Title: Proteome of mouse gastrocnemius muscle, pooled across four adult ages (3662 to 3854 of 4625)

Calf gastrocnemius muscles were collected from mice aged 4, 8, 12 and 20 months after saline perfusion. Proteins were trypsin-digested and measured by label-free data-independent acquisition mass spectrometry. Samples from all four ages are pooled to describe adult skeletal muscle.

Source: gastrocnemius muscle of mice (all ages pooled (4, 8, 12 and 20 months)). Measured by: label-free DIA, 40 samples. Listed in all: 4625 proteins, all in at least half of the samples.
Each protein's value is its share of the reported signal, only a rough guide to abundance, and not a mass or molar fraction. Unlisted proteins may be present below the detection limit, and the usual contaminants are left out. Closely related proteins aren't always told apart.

• Rigi [Q6Q899]	2.7 ppm
• Cd209b [Q8CJ91]	2.7 ppm
• Nckap1 [P28660]	2.7 ppm
• Rpf2 [Q9JJ80]	2.7 ppm
• Cd82 [P40237]	2.7 ppm
• Ctss [O70370]	2.7 ppm
• Wdr82 [Q8BFQ4]	2.7 ppm
• Atg5 [Q99J83]	2.7 ppm
• Slc39a7 [Q31125]	2.7 ppm
• Akr1c13 [Q8VC28]	2.7 ppm
• Osgep [Q8BWU5]	2.7 ppm
• Tmem63b [Q3TWI9]	2.7 ppm
• Use1 [Q9CQ56]	2.7 ppm
• H2-Aa [P14434]	2.7 ppm
• Tmem30a [Q8VEK0]	2.7 ppm
• Engase [Q8BX80]	2.7 ppm
• Ly6a [P05533]	2.7 ppm
• Aldh1b1 [Q9CZS1]	2.7 ppm
• Abcd1 [P48410]	2.7 ppm
• Nup160 [Q9Z0W3]	2.7 ppm
• Prkg1 [P0C605]	2.7 ppm
• Mettl13 [Q91YR5]	2.7 ppm
• Hoga1 [Q9DCU9]	2.7 ppm
• Gpn1 [Q8VCE2]	2.7 ppm
• Osbpl6 [Q8BXR9]	2.7 ppm
• Rbm17 [Q8JZX4]	2.7 ppm
• Mrps11 [Q9DCA2]	2.7 ppm
• Arpin [Q9D0A3]	2.7 ppm
• Rimoc1 [Q8BR90]	2.7 ppm
• Scyl2 [Q8CFE4]	2.7 ppm
• Myh10 [Q61879]	2.7 ppm
• Agpat2 [Q8K3K7]	2.7 ppm
• Aldh3b2 [E9Q3E1]	2.7 ppm
• Zfpl1 [Q9DB43]	2.7 ppm
• Lipa [Q9Z0M5]	2.7 ppm
• Map1lc3a [Q91VR7]	2.7 ppm
• Cyp2e1 [Q05421]	2.7 ppm
• Rasa1 [E9PYG6]	2.7 ppm
• Sec24d [Q6NXL1]	2.7 ppm
• Tmod3 [Q9JHJ0]	2.7 ppm
• Dgat1 [Q9Z2A7]	2.7 ppm
• Dpp8 [Q80YA7]	2.7 ppm
• Saysd1 [Q8K190]	2.7 ppm
• Gatm [Q9D964]	2.7 ppm
• Ghdc [Q99J23]	2.7 ppm
• Mtr [A6H5Y3]	2.7 ppm
• Clec10a [P49300]	2.7 ppm
• Phaf1 [Q922R1]	2.7 ppm
• Bloc1s1 [O55102]	2.7 ppm
• Scpep1 [Q920A5]	2.7 ppm
• Nudt15 [Q8BG93]	2.6 ppm
• Mrpl52 [Q9D0Y8]	2.6 ppm
• Kank2 [Q8BX02]	2.6 ppm
• Klkb1 [P26262]	2.6 ppm
• Sptlc2 [P97363]	2.6 ppm
• Ddx3y [Q62095]	2.6 ppm
• Pltp [P55065]	2.6 ppm
• Rcc2 [Q8BK67]	2.6 ppm
• Sec14l2 [Q99J08]	2.6 ppm
• Eipr1 [Q8K0G5]	2.6 ppm
• Dnajc28 [Q8VCE1]	2.6 ppm
• Tcerg1 [Q8CGF7]	2.6 ppm
• Pkp3 [Q9QY23]	2.6 ppm
• Filip1 [Q9CS72]	2.6 ppm
• Ppp1r12a [Q9DBR7]	2.6 ppm
• Ptpn14 [Q62130]	2.6 ppm
• Gspt2 [Q149F3]	2.6 ppm
• Vps18 [Q8R307]	2.6 ppm
• Fam151b [D3YUE4]	2.6 ppm
• Dnajc13 [D4AFX7]	2.6 ppm
• Calm4 [Q9JM83]	2.6 ppm
• Mrpl48 [Q8JZS9]	2.6 ppm
• Rgcc [Q9DBX1]	2.6 ppm
• Islr [Q6GU68]	2.6 ppm
• Dctpp1 [Q9QY93]	2.6 ppm
• Ormdl1 [Q921I0]	2.6 ppm
• Mmaa [Q8C7H1]	2.6 ppm
• Vldlr [P98156]	2.5 ppm
• Epg5 [Q80TA9]	2.5 ppm
• Taok3 [Q8BYC6]	2.5 ppm
• Tec [P24604]	2.5 ppm
• Colgalt1 [Q8K297]	2.5 ppm
• Niban2 [Q8R1F1]	2.5 ppm
• Dip2c [B2RQ71]	2.5 ppm
• Nup98 [Q6PFD9]	2.5 ppm
• Fkbp9 [Q9Z247]	2.5 ppm
• Psmb10 [O35955]	2.5 ppm
• Cdc34 [Q8CFI2]	2.5 ppm
• Mrps6 [P58064]	2.5 ppm
• Igkv16-104 [A0A0B4J1I1]	2.5 ppm
• Pym1 [Q8CHP5]	2.5 ppm
• Igkv8-30 [A0A140T8M3]	2.5 ppm
• Ltbp4 [Q8K4G1]	2.5 ppm
• Gpihbp1 [Q9D1N2]	2.5 ppm
• U2surp [Q6NV83]	2.5 ppm
• Cdc73 [Q8JZM7]	2.5 ppm
• Timm17a [Q9Z0V8]	2.5 ppm
• Trmt6 [Q8CE96]	2.5 ppm
• Stmn1 [P54227]	2.5 ppm
• Efhd2 [Q9D8Y0]	2.5 ppm
• Cd93 [O89103]	2.5 ppm
• Pip4p1 [Q3TWL2]	2.5 ppm
• Zfand6 [Q9DCH6]	2.5 ppm
• Scamp3 [O35609]	2.5 ppm
• Cd209d [Q91ZW8]	2.5 ppm
• Arr3 [Q9EQP6]	2.5 ppm
• Spart [Q8R1X6]	2.5 ppm
• Rnf126 [Q91YL2]	2.5 ppm
• Cuedc2 [Q9CXX9]	2.5 ppm
• Hook1 [Q8BIL5]	2.5 ppm
• Ighv4-1 [A0A075B5R5]	2.4 ppm
• Exoc8 [Q6PGF7]	2.4 ppm
• Sun1 [Q9D666]	2.4 ppm
• F11r [O88792]	2.4 ppm
• Vps35l [Q8BWQ6]	2.4 ppm
• Mvk [Q9R008]	2.4 ppm
• Oxa1l [Q8BGA9]	2.4 ppm
• Ddc [O88533]	2.4 ppm
• Fgf1 [P61148]	2.4 ppm
• Arhgef10l [A2AWP8]	2.4 ppm
• Aldh1a7 [O35945]	2.4 ppm
• Ypel5 [P62700]	2.4 ppm
• Znf207 [Q9JMD0]	2.4 ppm
• Stk11 [Q9WTK7]	2.4 ppm
• Fhip1a [Q505K2]	2.4 ppm
• Ndrg4 [E0CZ50]	2.4 ppm
• Lrrc14b [Q3UJB3]	2.4 ppm
• Cpeb4 [Q7TN98]	2.4 ppm
• Ddx42 [Q810A7]	2.4 ppm
• Bola3 [Q8CEI1]	2.4 ppm
• Ighv5-9-1 [A0A0A6YVS4]	2.4 ppm
• Aacs [Q9D2R0]	2.4 ppm
• Wipi2 [Q80W47]	2.4 ppm
• Vps51 [Q3UVL4]	2.4 ppm
• Ap3m1 [Q9JKC8]	2.4 ppm
• Sdcbp [O08992]	2.4 ppm
• Scaf4 [Q7TSH6]	2.4 ppm
• Trim32 [Q8CH72]	2.4 ppm
• Myo7b [Q99MZ6]	2.4 ppm
• Lsm14a [Q8K2F8]	2.4 ppm
• Dnaaf10 [Q8BGF3]	2.4 ppm
• Abcg2 [Q7TMS5]	2.4 ppm
• Oard1 [Q8R5F3]	2.4 ppm
• Arl2 [Q9D0J4]	2.4 ppm
• Arhgef17 [Q80U35]	2.4 ppm
• Pex11b [Q9Z210]	2.4 ppm
• Rnf11 [Q9QYK7]	2.4 ppm
• Kng2 [Q6S9I0]	2.4 ppm
• Mad2l1bp [Q9DCX1]	2.4 ppm
• Mrps28 [Q9CY16]	2.4 ppm
• Ldah [Q8BVA5]	2.3 ppm
• Eef2k [O08796]	2.3 ppm
• Ddx23 [D3Z0M9]	2.3 ppm
• Fam98c [E9PYD1]	2.3 ppm
• Xrn2 [Q9DBR1]	2.3 ppm
• Mocs3 [A2BDX3]	2.3 ppm
• Git1 [Q68FF6]	2.3 ppm
• Lgals2 [Q9CQW5]	2.3 ppm
• Cpa3 [P15089]	2.3 ppm
• Rbm25 [B2RY56]	2.3 ppm
• Pars2 [Q8CFI5]	2.3 ppm
• Nsun5 [Q8K4F6]	2.3 ppm
• Bud31 [Q6PGH1]	2.3 ppm
• Eng [Q63961]	2.3 ppm
• Eif2d [Q61211]	2.3 ppm
• Triobp [Q99KW3]	2.3 ppm
• Tmtc3 [Q8BRH0]	2.3 ppm
• Ccdc6 [D3YZP9]	2.3 ppm
• Ppt2 [O35448]	2.3 ppm
• Stradb [Q8K4T3]	2.3 ppm
• Ipo4 [Q8VI75]	2.3 ppm
• Mkln1 [O89050]	2.3 ppm
• Pxdn [Q3UQ28]	2.3 ppm
• Nubp2 [Q9R061]	2.3 ppm
• Samd8 [Q9DA37]	2.3 ppm
• Atp2b3 [A2ALL9]	2.3 ppm
• Tapbp [Q9R233]	2.3 ppm
• Ythdf3 [Q8BYK6]	2.3 ppm
• Iglc2 [P01844]	2.3 ppm
• Scamp2 [Q9ERN0]	2.2 ppm
• Smim11 [Q99J19]	2.2 ppm
• Fto [Q8BGW1]	2.2 ppm
• Ctbs [Q8R242]	2.2 ppm
• Lrba [Q9ESE1]	2.2 ppm
• Ccdc127 [Q3TC33]	2.2 ppm
• Pnn [O35691]	2.2 ppm
• Rab22a [P35285]	2.2 ppm
• Prmt7 [Q922X9]	2.2 ppm
• Asb10 [Q91ZT7]	2.2 ppm
• Magoh/Magohb [P61327]	2.2 ppm
• Igkv12-46 [A0A140T8P6]	2.2 ppm
• Ric8a [Q3TIR3]	2.2 ppm
• Ighv3-6 [P18531]	2.2 ppm